**TNFRSF17 Tumor necrosis factor receptor superfamily member 17, Homo sapiens**

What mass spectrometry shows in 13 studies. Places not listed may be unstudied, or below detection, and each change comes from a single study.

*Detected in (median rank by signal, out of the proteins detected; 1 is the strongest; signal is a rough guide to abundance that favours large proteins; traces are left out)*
NCI-H929 cells	no. 2500 of 8500 (1 study)
OPM-2 cells	no. 3300 of 8100 (1 study)
JJN-3 cells	no. 3700 of 8400 (1 study)
MM.1S cells	no. 3600 of 6800 (5 studies, 1700 to 5000)
LP-1 cells	no. 5100 of 8100 (1 study)

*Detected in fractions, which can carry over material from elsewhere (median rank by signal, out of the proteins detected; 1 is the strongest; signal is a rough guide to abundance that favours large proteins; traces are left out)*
MM.1S cells, cell surface	no. 430 of 2900 (1 study)
plasma cells, cell surface	no. 800 of 3500 (1 study)
AMO-1 cells, cell surface	no. 770 of 3300 (3 studies, 610 to 880)

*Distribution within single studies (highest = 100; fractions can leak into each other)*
COG-LL-356h cells 100, CCRF-SB cells 68, MN-60 cells 42, LC4-1 cells 15, down to REH cells 3

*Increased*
human OCI-Ly18 diffuse large B cell lymphoma cells; EZH2 inhibitor vs DMSO: 4.6× (n=4)
human OCI-Ly18 diffuse large B cell lymphoma cells; DOT1L inhibitor plus EZH2 inhibitor vs DMSO: 2.5× (n=4)
human OCI-Ly8 diffuse large B cell lymphoma cells; DOT1L inhibitor plus EZH2 inhibitor vs DMSO: quantified only in Combination (n=4)

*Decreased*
human MM1.S multiple myeloma cells; dexamethasone vs solvent control: 2.1× (n=4)
human MM1.S multiple myeloma cells; dexamethasone plus spironolactone 10 µM vs solvent control: 3.9× (n=4)
human MM1.S multiple myeloma cells; dexamethasone plus spironolactone 10 µM vs dexamethasone alone: 1.8× (n=4)

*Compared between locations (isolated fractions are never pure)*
Homo sapiens cell surface; RS4;11 B-ALL cells vs EBV B lymphoblastoid cells: quantified only in EBV B cells (n=3)

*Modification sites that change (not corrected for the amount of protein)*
S94 phosphorylation (Q02223): human BL-2 Burkitt lymphoma cells; 30 min anti-IgM stimulation vs unstimulated, both with DMSO solvent: 2× lower (n=2)